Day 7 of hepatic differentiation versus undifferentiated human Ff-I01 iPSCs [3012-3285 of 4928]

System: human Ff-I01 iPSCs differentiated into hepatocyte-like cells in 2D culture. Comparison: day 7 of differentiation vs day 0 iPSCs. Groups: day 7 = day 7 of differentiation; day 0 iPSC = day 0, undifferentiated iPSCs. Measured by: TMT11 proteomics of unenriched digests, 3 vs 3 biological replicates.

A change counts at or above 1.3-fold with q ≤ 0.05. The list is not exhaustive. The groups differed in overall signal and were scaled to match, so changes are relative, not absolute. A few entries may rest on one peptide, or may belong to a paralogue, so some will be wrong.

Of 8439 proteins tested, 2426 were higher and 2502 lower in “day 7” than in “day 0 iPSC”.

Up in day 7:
symbol	accession	protein_name	fold_change	same_direction_in
CGN	Q9P2M7	Cingulin	1.8x	3/3
CDK5RAP3	Q96JB5	CDK5 regulatory subunit-associated protein 3	1.8x	3/3
CDR2	Q01850	Cerebellar degeneration-related protein 2	1.8x	3/3
SNU13	P55769	NHP2-like protein 1	1.8x	3/3
LMBRD2	Q68DH5	G-protein coupled receptor-associated protein LMBRD2	1.8x	3/3
PBLD	P30039	Phenazine biosynthesis-like domain-containing protein	1.8x	3/3
TAOK2	Q9UL54	Serine/threonine-protein kinase TAO2	1.8x	3/3
CHMP4C	Q96CF2	Charged multivesicular body protein 4c	1.8x	3/3
DEF8	Q6ZN54	Differentially expressed in FDCP 8 homolog	1.8x	3/3
ABITRAM	Q9NX38	Protein Abitram	1.8x	3/3
XAB2	F5H315	Pre-mRNA-splicing factor SYF1	1.8x	3/3
SUV39H2	Q9H5I1	Histone-lysine N-methyltransferase SUV39H2	1.8x	3/3
MRPS21	P82921	Small ribosomal subunit protein bS21m	1.8x	3/3
EFHD1	Q9BUP0	EF-hand domain-containing protein D1	1.8x	3/3
OSBPL8	Q9BZF1	Oxysterol-binding protein-related protein 8	1.8x	3/3
CDPF1	Q6NVV7	Cysteine-rich DPF motif domain-containing protein 1	1.8x	3/3
TRPM7	H0YLN8	Transient receptor potential cation channel subfamily M member 7	1.8x	3/3
SLC31A1	O15431	High affinity copper uptake protein 1	1.8x	3/3
TAMM41	Q96BW9	Phosphatidate cytidylyltransferase, mitochondrial	1.8x	3/3
SAFB2	Q14151	Scaffold attachment factor B2	1.8x	3/3
ATP7B	E7ET55	Copper-transporting ATPase 2	1.8x	3/3
RBM14	Q96PK6	RNA-binding protein 14	1.8x	3/3
LTBP1	Q14766	Latent-transforming growth factor beta-binding protein 1	1.8x	3/3
GM2A	P17900	Ganglioside GM2 activator	1.8x	3/3
GDAP2	Q9NXN4	Ganglioside-induced differentiation-associated protein 2	1.8x	3/3
ESYT1	Q9BSJ8	Extended synaptotagmin-1	1.8x	3/3
GALNS	P34059	N-acetylgalactosamine-6-sulfatase	1.8x	3/3
RBM15B	Q8NDT2	Putative RNA-binding protein 15B	1.8x	3/3
TM9SF4	Q92544	Transmembrane 9 superfamily member 4	1.8x	3/3
MLYCD	O95822	Malonyl-CoA decarboxylase, mitochondrial	1.8x	3/3
SEMA4C	Q9C0C4	Semaphorin-4C	1.8x	3/3
BBX	C9JA69	HMG box transcription factor BBX	1.8x	3/3
MCAT	Q8IVS2	Malonyl-CoA-acyl carrier protein transacylase, mitochondrial	1.8x	3/3
MRC2	Q9UBG0	C-type mannose receptor 2	1.8x	3/3
LMTK2	Q8IWU2	Serine/threonine-protein kinase LMTK2	1.8x	3/3
RBM22	Q9NW64	Pre-mRNA-splicing factor RBM22	1.8x	3/3
ZSCAN20	P17040	Zinc finger and SCAN domain-containing protein 20	1.8x	3/3
TOMM5	Q8N4H5	Mitochondrial import receptor subunit TOM5 homolog	1.8x	3/3
RCC1	P18754	Regulator of chromosome condensation	1.8x	3/3
MEPCE	Q7L2J0	7SK snRNA methylphosphate capping enzyme	1.8x	3/3
MBD3	O95983	Methyl-CpG-binding domain protein 3	1.8x	3/3
EXT1	Q16394	Exostosin-1	1.8x	3/3
CCDC90B	Q9GZT6	Coiled-coil domain-containing protein 90B, mitochondrial	1.8x	3/3
HNRNPH3	P31942	Heterogeneous nuclear ribonucleoprotein H3	1.8x	3/3
FBXL20	J3KTA1	F-box/LRR-repeat protein 20	1.8x	3/3
GGT7	Q9UJ14	Glutathione hydrolase 7	1.8x	3/3
RAB3B	P20337	Ras-related protein Rab-3B	1.8x	3/3
MCFD2	Q8NI22	Multiple coagulation factor deficiency protein 2	1.8x	3/3
TACO1	Q9BSH4	Translational activator of cytochrome c oxidase 1	1.8x	3/3
PARL	Q9H300	Presenilin-associated rhomboid-like protein, mitochondrial	1.8x	3/3
FSAF1	Q8NDD1	40S small subunit processome assembly factor 1	1.8x	3/3
TSC22D3	Q99576	TSC22 domain family protein 3	1.8x	3/3
GPAA1	O43292	GPI-anchor transamidase component GPAA1	1.8x	3/3
COA5	B9A057	Cytochrome c oxidase assembly factor 5	1.8x	3/3
AGL	P35573	Glycogen debranching enzyme	1.8x	3/3
ARSA	P15289	Arylsulfatase A	1.8x	3/3
SUPT7L	O94864	STAGA complex 65 subunit gamma	1.8x	3/3
UGT3A2	Q3SY77	UDP-glucuronosyltransferase 3A2	1.8x	3/3
YME1L1	Q96TA2	ATP-dependent zinc metalloprotease YME1L1	1.7x	3/3
SEPHS2	J3KR58	Selenide, water dikinase 2	1.7x	3/3
H1-4	P10412	Histone H1.4	1.7x	3/3
BAZ1B	Q9UIG0	Tyrosine-protein kinase BAZ1B	1.7x	3/3
GOLGA7	Q7Z5G4	Golgin subfamily A member 7	1.7x	3/3
COL6A1	P12109	Collagen alpha-1(VI) chain	1.7x	3/3
TANC1	Q9C0D5	Protein TANC1	1.7x	3/3
LCOR	Q96JN0	Ligand-dependent corepressor	1.7x	3/3
ELOA	Q14241	Elongin-A	1.7x	3/3
COIL	P38432	Coilin	1.7x	3/3
MRPS11	P82912	Small ribosomal subunit protein uS11m	1.7x	3/3
PTRH1	Q86Y79	Peptidyl-tRNA hydrolase	1.7x	3/3
C18orf8	K7ENL9	Regulator of MON1-CCZ1	1.7x	3/3
C1orf43	Q9BWL3	Protein C1orf43	1.7x	3/3
GUK1	B1ANH0	Guanylate kinase	1.7x	3/3
ZBTB21	Q9ULJ3	Zinc finger and BTB domain-containing protein 21	1.7x	3/3
LAMTOR5	O43504	Ragulator complex protein LAMTOR5	1.7x	3/3
KRAS	P01116	GTPase KRas	1.7x	3/3
NOC3L	A6NJZ9	Nucleolar complex protein 3 homolog	1.7x	3/3
PHF8	H0Y3N9	Histone lysine demethylase PHF8	1.7x	3/3
ECHS1	P30084	Enoyl-CoA hydratase, mitochondrial	1.7x	3/3
DAB2	P98082	Disabled homolog 2	1.7x	3/3
SCO1	J3QL56	Protein SCO1 homolog, mitochondrial	1.7x	3/3
ZRSR2	Q15696	U2 small nuclear ribonucleoprotein auxiliary factor 35 kDa subunit-related protein 2	1.7x	3/3
AFG3L2	Q9Y4W6	Mitochondrial inner membrane m-AAA protease component AFG3L2	1.7x	3/3
PURB	Q96QR8	Transcriptional regulator protein Pur-beta	1.7x	3/3
GOLGA5	Q8TBA6	Golgin subfamily A member 5	1.7x	3/3
NHSL3	Q9P206	NHS-like protein 3	1.7x	3/3
HMGCL	B1AK13	Hydroxymethylglutaryl-CoA lyase, mitochondrial	1.7x	3/3
EXOSC6	Q5RKV6	Exosome complex component MTR3	1.7x	3/3
CSGALNACT2	Q8N6G5	Chondroitin sulfate N-acetylgalactosaminyltransferase 2	1.7x	3/3
DAPK1	Q5T8F1	Death-associated protein kinase 1	1.7x	3/3
CCDC126	C9J0J0	Coiled-coil domain-containing protein 126	1.7x	3/3
YES1	J3QRU1	Non-specific protein-tyrosine kinase	1.7x	3/3
MTCH1	Q9NZJ7	Mitochondrial carrier homolog 1	1.7x	3/3
TRAK2	O60296	Trafficking kinesin-binding protein 2	1.7x	3/3
SERF2	P84101	Small EDRK-rich factor 2	1.7x	3/3
LRRIQ1	Q96JM4	Leucine-rich repeat- and IQ domain-containing protein 1	1.7x	3/3
CDC42EP3	C9JEZ4	Cdc42 effector protein 3	1.7x	3/3
ANO6	Q4KMQ2	Anoctamin-6	1.7x	3/3
RECQL5	O94762	ATP-dependent DNA helicase Q5	1.7x	3/3
PTPRJ	Q12913	Receptor-type tyrosine-protein phosphatase eta	1.7x	3/3
FBN2	P35556	Fibrillin-2	1.7x	3/3
CAMSAP3	Q9P1Y5	Calmodulin-regulated spectrin-associated protein 3	1.7x	3/3
CNN2	B4DDF4	Calponin	1.7x	3/3
ZNF768	H3BS42	Zinc finger protein 768	1.7x	3/3
FAM136A	Q96C01	Protein FAM136A	1.7x	3/3
HYOU1	Q9Y4L1	Hypoxia up-regulated protein 1	1.7x	3/3
TMX1	Q9H3N1	Thioredoxin-related transmembrane protein 1	1.7x	3/3
BCL2L12	Q9HB09	Bcl-2-like protein 12	1.7x	3/3
ARHGEF16	Q5VV41	Rho guanine nucleotide exchange factor 16	1.7x	3/3
SUCLG2	Q96I99	Succinate--CoA ligase [GDP-forming] subunit beta, mitochondrial	1.7x	3/3
SIN3B	O75182	Paired amphipathic helix protein Sin3b	1.7x	3/3
VAMP7	P51809	Vesicle-associated membrane protein 7	1.7x	3/3
CIRBP	Q14011	Cold-inducible RNA-binding protein	1.7x	3/3
SDF4	Q9BRK5	45 kDa calcium-binding protein	1.7x	3/3
ZFC3H1	O60293	Zinc finger C3H1 domain-containing protein	1.7x	3/3
MRPL40	F8WBK5	39S ribosomal protein L40, mitochondrial	1.7x	3/3
ALAD	B7Z3I9	Delta-aminolevulinic acid dehydratase	1.7x	3/3
CBX1	J3KS05	Chromobox protein homolog 1	1.7x	3/3
TXNDC11	Q6PKC3	Thioredoxin domain-containing protein 11	1.7x	3/3
HMG20A	Q9NP66	High mobility group protein 20A	1.7x	3/3
PDCD2	F5H4V9	Programmed cell death protein 2	1.7x	3/3
ELAVL1	Q15717	ELAV-like protein 1	1.7x	3/3
PTBP1	P26599	Polypyrimidine tract-binding protein 1	1.7x	3/3
ADAM9	Q13443	Disintegrin and metalloproteinase domain-containing protein 9	1.7x	3/3
SPHK2	E9PCV4	Sphingosine kinase 2	1.7x	3/3
NOM1	Q5C9Z4	Nucleolar MIF4G domain-containing protein 1	1.7x	3/3
GRSF1	Q12849	G-rich sequence factor 1	1.7x	3/3
RBMX	P38159	RNA-binding motif protein, X chromosome	1.7x	3/3
NME6	C9JQB1	Nucleoside diphosphate kinase	1.7x	3/3
NFKB2	Q00653	Nuclear factor NF-kappa-B p100 subunit	1.7x	3/3
NRAS	P01111	GTPase NRas	1.7x	3/3
PNPLA8	J3KPL1	Calcium-independent phospholipase A2-gamma	1.7x	3/3
YBEY	P58557	Endoribonuclease YbeY	1.7x	3/3
RPS27	P42677	Small ribosomal subunit protein eS27	1.7x	3/3
ERRFI1	Q9UJM3	ERBB receptor feedback inhibitor 1	1.7x	3/3
YIPF6	Q96EC8	Protein YIPF6	1.7x	3/3
ABCC10	Q5T3U5	ATP-binding cassette sub-family C member 10	1.7x	3/3

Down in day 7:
symbol	accession	protein_name	fold_change	same_direction_in
METTL2B	Q6P1Q9	tRNA N(3)-cytidine methyltransferase METTL2B	1.8x	3/3
GLCCI1	Q86VQ1	Glucocorticoid-induced transcript 1 protein	1.8x	3/3
FIBP	O43427	Acidic fibroblast growth factor intracellular-binding protein	1.8x	3/3
RABEP1	Q15276	Rab GTPase-binding effector protein 1	1.8x	3/3
CUL4A	Q13619	Cullin-4A	1.8x	3/3
HMBS	P08397	Porphobilinogen deaminase	1.8x	3/3
SH3KBP1	Q5JPT2	SH3 domain-containing kinase-binding protein 1	1.8x	3/3
CIAO2B	Q9Y3D0	Cytosolic iron-sulfur assembly component 2B	1.8x	3/3
FKBPL	Q9UIM3	FK506-binding protein-like	1.8x	3/3
GALM	Q96C23	Galactose mutarotase	1.8x	3/3
PPP4R3B	Q5MIZ7	Serine/threonine-protein phosphatase 4 regulatory subunit 3B	1.8x	3/3
GRIPAP1	Q4V328	GRIP1-associated protein 1	1.8x	3/3
NFYC	Q13952	Nuclear transcription factor Y subunit gamma	1.8x	3/3
LSM14B	Q9BX40	Protein LSM14 homolog B	1.8x	3/3
SPAG7	O75391	Sperm-associated antigen 7	1.8x	3/3
ARL6IP4	Q66PJ3	ADP-ribosylation factor-like protein 6-interacting protein 4	1.8x	3/3
EDRF1	Q3B7T1	Erythroid differentiation-related factor 1	1.8x	3/3
WFIKKN1	Q96NZ8	WAP, Kazal, immunoglobulin, Kunitz and NTR domain-containing protein 1	1.8x	3/3
CCT8	P50990	T-complex protein 1 subunit theta	1.8x	3/3
MAPRE1	Q15691	Microtubule-associated protein RP/EB family member 1	1.8x	3/3
AP3S1	Q92572	AP-3 complex subunit sigma-1	1.8x	3/3
DDX11	Q96FC9	ATP-dependent DNA helicase DDX11	1.8x	3/3
EPB41L1	Q9H4G0	Band 4.1-like protein 1	1.8x	3/3
PGK1	P00558	Phosphoglycerate kinase 1	1.8x	3/3
KIF21A	F8WCP6	Kinesin-like protein KIF21A	1.8x	3/3
AKT1S1	Q96B36	Proline-rich AKT1 substrate 1	1.8x	3/3
ZNF511	Q8NB15	Zinc finger protein 511	1.8x	3/3
PROSER1	Q86XN7	Proline and serine-rich protein 1	1.8x	3/3
SUPT16H	Q9Y5B9	FACT complex subunit SPT16	1.8x	3/3
HK1	E7ENR4	Hexokinase-1	1.8x	3/3
PRPF39	Q86UA1	Pre-mRNA-processing factor 39	1.8x	3/3
METTL13	B4E2X3	Methyltransferase-like protein 13	1.8x	3/3
NFX1	Q12986	Transcriptional repressor NF-X1	1.8x	3/3
KDM3B	Q7LBC6	Lysine-specific demethylase 3B	1.8x	3/3
AP3D1	O14617	AP-3 complex subunit delta-1	1.8x	3/3
RPL13A	P40429	Large ribosomal subunit protein uL13	1.8x	3/3
SPAG9	O60271	C-Jun-amino-terminal kinase-interacting protein 4	1.8x	3/3
WNK1	F5H2M7	Serine/threonine-protein kinase WNK1	1.8x	3/3
GGA3	Q9NZ52	ADP-ribosylation factor-binding protein GGA3	1.8x	3/3
POU2F1	H0YLB5	POU domain, class 2, transcription factor 1	1.8x	3/3
VPS35	Q96QK1	Vacuolar protein sorting-associated protein 35	1.8x	3/3
PRKD1	F8WBA3	Serine/threonine-protein kinase	1.8x	3/3
PEX5	B4E0T2	Peroxisomal targeting signal 1 receptor	1.8x	3/3
ACTR3B	Q9P1U1	Actin-related protein 3B	1.8x	3/3
PPP2CB	P62714	Serine/threonine-protein phosphatase 2A catalytic subunit beta isoform	1.8x	3/3
DENR	O43583	Density-regulated protein	1.8x	3/3
ATG12	C1IDX9	Ubiquitin-like protein ATG12	1.8x	3/3
DSTN	P60981	Destrin	1.8x	3/3
POLD2	P49005	DNA polymerase delta subunit 2	1.8x	3/3
RPA1	P27694	Replication protein A 70 kDa DNA-binding subunit	1.8x	3/3
NPRL3	A8MVF6	Nitrogen permease regulator 3-like protein	1.8x	2/2
ID1	P41134	DNA-binding protein inhibitor ID-1	1.8x	3/3
CNOT11	Q9UKZ1	CCR4-NOT transcription complex subunit 11	1.8x	3/3
TXNL1	O43396	Thioredoxin-like protein 1	1.8x	3/3
TRNAU1AP	Q9NX07	tRNA selenocysteine 1-associated protein 1	1.8x	3/3
STK3	Q13188	Serine/threonine-protein kinase 3	1.8x	3/3
UCK2	Q9BZX2	Uridine-cytidine kinase 2	1.8x	3/3
MCMBP	Q9BTE3	Mini-chromosome maintenance complex-binding protein	1.8x	3/3
UBE3A	Q05086	Ubiquitin-protein ligase E3A	1.8x	3/3
PRDX6	P30041	Peroxiredoxin-6	1.8x	3/3
PPIL3	H7BZ14	Peptidyl-prolyl cis-trans isomerase	1.8x	3/3
USP14	P54578	Ubiquitin carboxyl-terminal hydrolase 14	1.8x	3/3
YTHDC2	Q9H6S0	3'-5' RNA helicase YTHDC2	1.8x	3/3
COA4	Q9NYJ1	Cytochrome c oxidase assembly factor 4 homolog, mitochondrial	1.8x	3/3
ARHGDIA	J3KTF8	Rho GDP-dissociation inhibitor 1	1.8x	3/3
PFDN5	Q99471	Prefoldin subunit 5	1.8x	3/3
PLPBP	O94903	Pyridoxal phosphate homeostasis protein	1.8x	3/3
TOB2	Q14106	Protein Tob2	1.8x	3/3
JADE1	Q6IE81	Protein Jade-1	1.8x	3/3
RANGRF	Q9HD47	Ran guanine nucleotide release factor	1.8x	3/3
C2orf69	Q8N8R5	Mitochondrial protein C2orf69	1.8x	3/3
CNDP2	Q96KP4	Cytosolic non-specific dipeptidase	1.8x	3/3
RPL31	P62899	Large ribosomal subunit protein eL31	1.8x	3/3
IFT57	Q9NWB7	Intraflagellar transport protein 57 homolog	1.8x	3/3
GALNT7	Q86SF2	N-acetylgalactosaminyltransferase 7	1.8x	3/3
FBXO2	Q9UK22	F-box only protein 2	1.8x	3/3
AP1G1	B3KXW5	AP-1 complex subunit gamma-1	1.8x	3/3
CEP44	Q9C0F1	Centrosomal protein of 44 kDa	1.8x	3/3
CYFIP1	Q7L576	Cytoplasmic FMR1-interacting protein 1	1.8x	3/3
PCNP	Q8WW12	PEST proteolytic signal-containing nuclear protein	1.8x	3/3
DIS3L	Q8TF46	DIS3-like exonuclease 1	1.8x	3/3
LSM14A	Q8ND56	Protein LSM14 homolog A	1.8x	3/3
TMA7	Q9Y2S6	Translation machinery-associated protein 7	1.8x	3/3
SLC16A1	P53985	Monocarboxylate transporter 1	1.8x	3/3
MAPKAPK5	R4GN33	MAP kinase-activated protein kinase 5	1.8x	3/3
KCTD2	Q14681	BTB/POZ domain-containing protein KCTD2	1.8x	3/3
KPTN	M0QXX4	Kaptin	1.8x	2/2
APPL1	Q9UKG1	DCC-interacting protein 13-alpha	1.7x	3/3
ZC4H2	Q9NQZ6	Zinc finger C4H2 domain-containing protein	1.7x	3/3
ARHGEF5	Q12774	Rho guanine nucleotide exchange factor 5	1.7x	3/3
RANBP3	B7Z7F3	Ran-binding protein 3	1.7x	3/3
NARS	K7ENF0		1.7x	3/3
FABP5	Q01469	Fatty acid-binding protein 5	1.7x	3/3
CDK18	Q07002	Cyclin-dependent kinase 18	1.7x	3/3
EIF3A	Q14152	Eukaryotic translation initiation factor 3 subunit A	1.7x	3/3
PALM3	A6NDB9	Paralemmin-3	1.7x	3/3
SWAP70	Q9UH65	Switch-associated protein 70	1.7x	3/3
H0Y980	H0Y980	Uncharacterized protein	1.7x	3/3
UBE2Q1	Q7Z7E8	Ubiquitin-conjugating enzyme E2 Q1	1.7x	3/3
BCKDHB	P21953	2-oxoisovalerate dehydrogenase subunit beta, mitochondrial	1.7x	3/3
FCHSD1	E5RGT6	F-BAR and double SH3 domains protein 1	1.7x	3/3
RFC4	P35249	Replication factor C subunit 4	1.7x	3/3
PIP4K2B	P78356	Phosphatidylinositol 5-phosphate 4-kinase type-2 beta	1.7x	3/3
PPP2R2D	Q66LE6	Serine/threonine-protein phosphatase 2A 55 kDa regulatory subunit B delta isoform	1.7x	3/3
WDFY1	Q8IWB7	WD repeat and FYVE domain-containing protein 1	1.7x	3/3
SETD3	Q86TU7	Actin-histidine N-methyltransferase	1.7x	3/3
ANAPC4	Q9UJX5	Anaphase-promoting complex subunit 4	1.7x	3/3
MYO5B	Q9ULV0	Unconventional myosin-Vb	1.7x	3/3
ZNF483	Q6P088	Zinc finger protein 483	1.7x	3/3
IMPDH1	C9J381	Inosine-5-monophosphate dehydrogenase	1.7x	3/3
UBA6	A0AVT1	Ubiquitin-like modifier-activating enzyme 6	1.7x	3/3
MRFAP1	Q9Y605	MORF4 family-associated protein 1	1.7x	3/3
HLA-A	P04439	HLA class I histocompatibility antigen, A alpha chain	1.7x	3/3
NCKAP1	Q9Y2A7	Nck-associated protein 1	1.7x	3/3
PARP9	Q8IXQ6	Protein mono-ADP-ribosyltransferase PARP9	1.7x	3/3
ATG5	Q9H1Y0	Autophagy protein 5	1.7x	3/3
ASCC1	Q8N9N2	Activating signal cointegrator 1 complex subunit 1	1.7x	3/3
CHRAC1	Q9NRG0	Chromatin accessibility complex protein 1	1.7x	3/3
ZBTB3	Q9H5J0	Zinc finger and BTB domain-containing protein 3	1.7x	3/3
CUL4B	K4DI93	Cullin-4B	1.7x	3/3
SZRD1	Q7Z422	SUZ RNA-binding domain-containing	1.7x	3/3
RAB4A	P20338	Ras-related protein Rab-4A	1.7x	3/3
TDP2	O95551	Tyrosyl-DNA phosphodiesterase 2	1.7x	3/3
STARD4	D6RIC8	StAR-related lipid transfer protein 4	1.7x	3/3
TUBGCP3	Q96CW5	Gamma-tubulin complex component 3	1.7x	3/3
GALK1	P51570	Galactokinase	1.7x	3/3
PPP4C	P60510	Serine/threonine-protein phosphatase 4 catalytic subunit	1.7x	3/3
PNKP	Q96T60	Bifunctional polynucleotide phosphatase/kinase	1.7x	3/3
TRIT1	Q9H3H1	tRNA dimethylallyltransferase	1.7x	3/3
ITSN1	E9PD98	Intersectin-1	1.7x	3/3
VPS37C	F5H4Q5	Vacuolar protein sorting-associated protein 37C	1.7x	3/3
DPP9	Q86TI2	Dipeptidyl peptidase 9	1.7x	3/3
CRTC1	Q6UUV9	CREB-regulated transcription coactivator 1	1.7x	3/3
PREX1	Q8TCU6	Phosphatidylinositol 3,4,5-trisphosphate-dependent Rac exchanger 1 protein	1.7x	3/3
PDCL3	Q9H2J4	Phosducin-like protein 3	1.7x	3/3
CEP97	E9PG22	Centrosomal protein of 97 kDa	1.7x	3/3
PPCS	Q9HAB8	Phosphopantothenate--cysteine ligase	1.7x	3/3